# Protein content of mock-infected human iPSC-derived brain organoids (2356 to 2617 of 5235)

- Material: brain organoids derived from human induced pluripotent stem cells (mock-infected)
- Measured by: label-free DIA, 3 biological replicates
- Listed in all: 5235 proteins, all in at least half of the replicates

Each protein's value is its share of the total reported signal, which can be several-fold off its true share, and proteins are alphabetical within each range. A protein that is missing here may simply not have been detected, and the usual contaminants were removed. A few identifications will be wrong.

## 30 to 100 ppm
Alanyl-tRNA editing protein Aarsd1 (AARSD1); Alpha-aminoadipic semialdehyde synthase, mitochondrial (AASS); ATP-binding cassette sub-family D member 3 (ABCD3); Abl interactor 1 (ABI1); Fatty acid CoA ligase Acsl3 (ACSL3); Adhesion G protein-coupled receptor L1 (ADGRL1); Adhesion G protein-coupled receptor L2 (ADGRL2); 2-aminoethanethiol dioxygenase (ADO); ADP-ribosylhydrolase ARH3 (ADPRS); Alpha-2A adrenergic receptor (ADRA2A); Arf-GAP with GTPase, ANK repeat and PH domain-containing protein 1 (AGAP1); Adenylate kinase 4, mitochondrial (AK4).
A-kinase anchor protein 8-like (AKAP8L); Aldo-keto reductase family 1 member C1 (AKR1C1); Aldehyde dehydrogenase family 16 member A1 (ALDH16A1); Ankyrin repeat and MYND domain-containing protein 2 (ANKMY2); AP-3 complex subunit mu-2 (AP3M2); AP-3 complex subunit sigma-1 (AP3S1); Rho guanine nucleotide exchange factor 1 (ARHGEF1); Arpin (ARPIN); Isoaspartyl peptidase/L-asparaginase (ASRGL1); Activating transcription factor 7-interacting protein 1 (ATF7IP); Atlastin-1 (ATL1); ATP synthase F(1) complex subunit delta, mitochondrial (ATP5F1D).
V-type proton ATPase subunit S1 (ATP6AP1); Ataxin-2 (ATXN2); BRISC and BRCA1-A complex member 1 (BABAM1); Pre-mRNA-splicing factor SPF27 (BCAS2); Bromodomain-containing protein 1 (BRD1); Uncharacterized protein C11orf98 (C11orf98); Calcium/calmodulin-dependent protein kinase type II subunit gamma (CAMK2G); Cyclin-Y (CCNY); Parafibromin (CDC73); Cyclin-dependent kinase 9 (CDK9); Charged multivesicular body protein 2b (CHMP2B); Creatine kinase U-type, mitochondrial (CKMT1A).
CAP-Gly domain-containing linker protein 2 (CLIP2); Mitochondrial disaggregase (CLPB); Putative lipid scramblase CLPTM1 (CLPTM1); Cap-specific mRNA (nucleoside-2'-O-)-methyltransferase 1 (CMTR1); CCR4-NOT transcription complex subunit 1 (CNOT1); CCR4-NOT transcription complex subunit 3 (CNOT3); Conserved oligomeric Golgi complex subunit 4 (COG4); COP9 signalosome complex subunit 7b (COPS7B); Oxygen-dependent coproporphyrinogen-III oxidase, mitochondrial (CPOX); Cleavage and polyadenylation specificity factor subunit 1 (CPSF1); Carnitine O-palmitoyltransferase 2, mitochondrial (CPT2); Cleavage stimulation factor subunit 3 (CSTF3).
Catenin delta-2 (CTNND2); RNA polymerase-associated protein CTR9 homolog (CTR9); Cullin-2 (CUL2); Cullin-5 (CUL5); Cytochrome b5 type B (CYB5B); Cytohesin-2 (CYTH2); ATP-dependent RNA helicase DDX39A (DDX39A); Pre-mRNA-splicing factor ATP-dependent RNA helicase DHX16 (DHX16); DIS3-like exonuclease 2 (DIS3L2); Dystrophin (DMD); DnaJ homolog subfamily C member 7 (DNAJC7); Dynamin-3 (DNM3).
Dedicator of cytokinesis protein 1 (DOCK1); Dipeptidyl peptidase 2 (DPP7); Eukaryotic translation initiation factor 3 subunit J (EIF3J); Elongin-C (ELOC); ER membrane protein complex subunit 1 (EMC1); Enolase-phosphatase E1 (ENOPH1); Alpha-endosulfine (ENSA); Band 4.1-like protein 2 (EPB41L2); Ephrin type-A receptor 2 (EPHA2); Epsin-1 (EPN1); Exocyst complex component 2 (EXOC2); Exosome complex component RRP40 (EXOSC3).
Protein FAM3C (FAM3C); NADPH:adrenodoxin oxidoreductase, mitochondrial (FDXR); Formin-binding protein 1-like (FNBP1L); Focadhesin (FOCAD); Tyrosine-protein kinase Fyn (FYN); Polypeptide N-acetylgalactosaminyltransferase 2 (GALNT2); Guanidinoacetate N-methyltransferase (GAMT); Glutamyl-tRNA(Gln) amidotransferase subunit B, mitochondrial (GATB); Grancalcin (GCA); Glutaryl-CoA dehydrogenase, mitochondrial (GCDH); Ganglioside-induced differentiation-associated protein 1-like 1 (GDAP1L1); Lysophospholipase D GDPD1 (GDPD1).
Cytokine-like nuclear factor N-PAC (GLYR1); Dihydroxyacetone phosphate acyltransferase (GNPAT); Golgin subfamily A member 2 (GOLGA2); Golgi reassembly-stacking protein 2 (GORASP2); G-protein-signaling modulator 1 (GPSM1); G-rich sequence factor 1 (GRSF1); General transcription factor 3C polypeptide 2 (GTF3C2); Hydroxyacylglutathione hydrolase, mitochondrial (HAGH); Haloacid dehalogenase-like hydrolase domain-containing 5 (HDHD5); Heme-binding protein 2 (HEBP2); E3 ubiquitin-protein ligase HECTD1 (HECTD1); Beta-hexosaminidase subunit alpha (HEXA).
High mobility group nucleosome-binding domain-containing protein 4 (HMGN4); Hsp70-binding protein 1 (HSPBP1); 17S U2 SnRNP complex component HTATSF1 (HTATSF1); Isoamyl acetate-hydrolyzing esterase 1 homolog (IAH1); Cation-independent mannose-6-phosphate receptor (IGF2R); Protein Red (IK); Scaffold protein ILK (ILK); Importin-4 (IPO4); T-cell immunomodulatory protein (ITFG1); KH domain-containing, RNA-binding, signal transduction-associated protein 2 (KHDRBS2); Kinase D-interacting substrate of 220 kDa (KIDINS220); Kinesin-like protein KIF1A (KIF1A).
Kinesin-like protein KIF22 (KIF22); Kinesin light chain 2 (KLC2); Kelch-like protein 42 (KLHL42); Keratin, type II cytoskeletal 8 (KRT8); Kynurenine--oxoglutarate transaminase 3 (KYAT3); Laminin subunit alpha-5 (LAMA5); Protein lin-7 homolog A (LIN7A); Lysosomal acid lipase/cholesteryl ester hydrolase (LIPA); Lipopolysaccharide-responsive and beige-like anchor protein (LRBA); Protein LSM14 homolog B (LSM14B); Cation-dependent mannose-6-phosphate receptor (M6PR); E3 ubiquitin-protein ligase MARCHF5 (MARCHF5).
Mesoderm-specific transcript homolog protein (MEST); Methyltransferase-like 26 (METTL26); Microfibrillar-associated protein 1 (MFAP1); Protein MIX23 (MIX23); Methylmalonic aciduria type A protein, mitochondrial (MMAA); Corrinoid adenosyltransferase MMAB (MMAB); Mortality factor 4-like protein 2 (MORF4L2); Multiple PDZ domain protein (MPDZ); Mannose-6-phosphate isomerase (MPI); MAGUK p55 subfamily member 2 (MPP2); Myosin phosphatase Rho-interacting protein (MPRIP); C-type mannose receptor 2 (MRC2).
Large ribosomal subunit protein bL12m (MRPL12); Large ribosomal subunit protein bL19m (MRPL19); Large ribosomal subunit protein mL37 (MRPL37); Large ribosomal subunit protein mL41 (MRPL41); Large ribosomal subunit protein mL62 (MRPL58); Small ribosomal subunit protein mS40 (MRPS18B); DNA mismatch repair protein Msh3 (MSH3); Serine/threonine-protein kinase mTOR (MTOR); Unconventional myosin-Ib (MYO1B); N-alpha-acetyltransferase 50 (NAA50); Neurocan core protein (NCAN); Nuclear cap-binding protein subunit 3 (NCBP3).
Neurochondrin (NCDN); NADH dehydrogenase [ubiquinone] 1 alpha subcomplex subunit 12 (NDUFA12); NADH dehydrogenase [ubiquinone] 1 alpha subcomplex subunit 6 (NDUFA6); NADH dehydrogenase [ubiquinone] 1 alpha subcomplex subunit 7 (NDUFA7); NADH dehydrogenase [ubiquinone] 1 alpha subcomplex assembly factor 2 (NDUFAF2); NADH dehydrogenase [ubiquinone] 1 beta subcomplex subunit 7 (NDUFB7); Neurofilament medium polypeptide (NEFM); Protein kinase C-binding protein NELL2 (NELL2); H/ACA ribonucleoprotein complex subunit 2 (NHP2); NIF3-like protein 1 (NIF3L1); Nucleoside diphosphate kinase, mitochondrial (NME4); Nucleoplasmin-3 (NPM3).
Nardilysin (NRDC); Histone-lysine N-methyltransferase NSD2 (NSD2); NudC domain-containing protein 2 (NUDCD2); NAD-capped RNA hydrolase NUDT12 (NUDT12); Nuclear pore complex protein Nup107 (NUP107); Nuclear pore complex protein Nup155 (NUP155); Nuclear pore complex protein Nup214 (NUP214); Nuclear pore glycoprotein p62 (NUP62); Protein NYNRIN (NYNRIN); UDP-N-acetylglucosamine--peptide N-acetylglucosaminyltransferase 110 kDa subunit (OGT); Phosducin-like protein 3 (PDCL3); [Pyruvate dehydrogenase [acetyl-transferring]]-phosphatase 1, mitochondrial (PDP1).
3-phosphoinositide-dependent protein kinase 1 (PDPK1); Phosphorylase b kinase regulatory subunit alpha, liver isoform (PHKA2); Phosphatidylinositol 4-kinase alpha (PI4KA); PRKCA-binding protein (PICK1); Membrane-associated phosphatidylinositol transfer protein 1 (PITPNM1); Phospholipid phosphatase 3 (PLPP3); Bifunctional polynucleotide phosphatase/kinase (PNKP); DNA-directed RNA polymerase II subunit RPB3 (POLR2C); Serum paraoxonase/arylesterase 2 (PON2); Protein phosphatase 1 regulatory subunit 12A (PPP1R12A); Serine/threonine-protein phosphatase 4 catalytic subunit (PPP4C); Serine/threonine-protein phosphatase 4 regulatory subunit 1 (PPP4R1).
Serine/threonine-protein phosphatase 4 regulatory subunit 2 (PPP4R2); 5'-AMP-activated protein kinase catalytic subunit alpha-1 (PRKAA1); Protein kinase C alpha type (PRKCA); U4/U6 small nuclear ribonucleoprotein Prp3 (PRPF3); Pre-mRNA-splicing factor 38A (PRPF38A); Proline-rich protein 36 (PRR36); Protein PRRC1 (PRRC1); Prostaglandin G/H synthase 1 (PTGS1); Tyrosine-protein phosphatase non-receptor type 12 (PTPN12); Rab11 family-interacting protein 2 (RAB11FIP2); Ras-related protein Rab-35 (RAB35); Rab5 GDP/GTP exchange factor (RABGEF1).
Serine hydrolase RBBP9 (RBBP9); Splicing factor 45 (RBM17); RNA-binding protein 26 (RBM26); RNA-binding protein 47 (RBM47); Transcription factor p65 (RELA); Replication factor C subunit 2 (RFC2); Mitochondrial Rho GTPase 1 (RHOT1); Chaperone Ric-8A (RIC8A); RING finger protein 214 (RNF214); Regulation of nuclear pre-mRNA domain-containing protein 1A (RPRD1A); Ribosomal protein S6 kinase beta-1 (RPS6KB1); Ras-related GTP-binding protein A (RRAGA).
Ras-related protein R-Ras2 (RRAS2); Ribosomal RNA processing protein 1 homolog B (RRP1B); RUN and FYVE domain-containing protein 1 (RUFY1); Scaffold attachment factor B2 (SAFB2); Deoxynucleoside triphosphate triphosphohydrolase SAMHD1 (SAMHD1); Small COPII coat GTPase SAR1B (SAR1B); SR-related and CTD-associated factor 4 (SCAF4); Sigma non-opioid intracellular receptor 1 (SIGMAR1); Superkiller complex protein 3 (SKIC3); SLC35A4 upstream open reading frame protein (SLC35A4); Structural maintenance of chromosomes flexible hinge domain-containing protein 1 (SMCHD1); Synaptosomal-associated protein 29 (SNAP29).
VPS10 domain-containing receptor SorCS2 (SORCS2); RNA polymerase II subunit A C-terminal domain phosphatase SSU72 (SSU72); Signal transducer and activator of transcription 5B (STAT5B); Receptor for retinol uptake STRA6 (STRA6); Succinate--CoA ligase [GDP-forming] subunit beta, mitochondrial (SUCLG2); Small ubiquitin-related modifier 2 (SUMO2); ATP-dependent RNA helicase SUPV3L1, mitochondrial (SUPV3L1); Synapse-associated protein 1 (SYAP1); Nesprin-2 (SYNE2); T-box brain protein 1 (TBR1); Transcription elongation factor A protein-like 4 (TCEAL4); Ribosome quality control complex subunit TCF25 (TCF25).
THO complex subunit 1 (THOC1); THO complex subunit 3 (THOC3); THO complex subunit 6 (THOC6); Thimet oligopeptidase (THOP1); Fructose-2,6-bisphosphatase TIGAR (TIGAR); Transmembrane 9 superfamily member 4 (TM9SF4); Calcium load-activated calcium channel (TMCO1); Membralin (TMEM259); Target of Myb1 membrane trafficking protein (TOM1); Torsin-1A-interacting protein 2 (TOR1AIP2); Transcription intermediary factor 1-alpha (TRIM24); Telomerase RNA component interacting RNase (TRIR).
TSC22 domain family protein 1 (TSC22D1); Tumor susceptibility gene 101 protein (TSG101); Tetratricopeptide repeat protein 38 (TTC38); Tetratricopeptide repeat protein 5 (TTC5); UBX domain-containing protein 4 (UBXN4); Ubiquitin-fold modifier-conjugating enzyme 1 (UFC1); Regulator of nonsense transcripts 2 (UPF2); Ubiquitin carboxyl-terminal hydrolase 47 (USP47); Vitamin K epoxide reductase complex subunit 1-like protein 1 (VKORC1L1); Actin-binding protein WASF2 (WASF2); WD repeat-containing protein 48 (WDR48); WAS/WASL-interacting protein family member 2 (WIPF2).
WD repeat domain phosphoinositide-interacting protein 2 (WIPI2); Serine/threonine-protein kinase WNK3 (WNK3); E3 ubiquitin-protein ligase XIAP (XIAP); DNA repair protein complementing XP-C cells (XPC); Exportin-5 (XPO5); Zinc finger CCCH domain-containing protein 15 (ZC3H15); Zinc finger CCCH-type antiviral protein 1-like (ZC3HAV1L); Zinc finger CCHC domain-containing protein 3 (ZCCHC3); DBIRD complex subunit ZNF326 (ZNF326); Zinc finger protein 706 (ZNF706).